# Unc-51 like autophagy activating kinase 2 (ULK2) in Equus caballus

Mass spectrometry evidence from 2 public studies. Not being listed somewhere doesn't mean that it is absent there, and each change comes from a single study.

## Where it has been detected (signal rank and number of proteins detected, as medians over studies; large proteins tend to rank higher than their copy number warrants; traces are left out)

• left ventricle; rank 340 of 2700 (1 study)
• right atrium; rank 430 of 3000 (1 study)
• left atrium; rank 640 of 2800 (2 studies, 470 to 810)